GRSF1, G-rich RNA sequence binding factor 1 in Gallus gallus [A0A1D5PKH3]

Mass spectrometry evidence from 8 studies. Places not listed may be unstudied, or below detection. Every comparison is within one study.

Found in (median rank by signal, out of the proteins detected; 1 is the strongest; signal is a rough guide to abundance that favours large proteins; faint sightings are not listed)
- midbrain  no. 470 of 5800 (1 study)
- chondrogenic micromass culture  no. 580 of 5900 (1 study)
- DT40 cells  no. 620 of 4100 (1 study)
- liver  no. 1100 of 5300 (1 study)
- bursa of Fabricius (Gallus gallus with Reticuloendotheliosis virus)  no. 1500 of 5600 (1 study)
- brain  no. 1900 of 6300 (1 study)
- embryonic fibroblasts  no. 1500 of 2300 (1 study)

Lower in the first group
- chondrogenic micromass cultures from chicken embryonic limb bud chondroprogenitor cells | day 6 vs day 1 of chondrogenic culture | 1.6× (n=3)

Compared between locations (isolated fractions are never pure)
- Gallus gallus embryo cells | migrasomes (trypsin) vs cell body | 1.8× higher (n=2)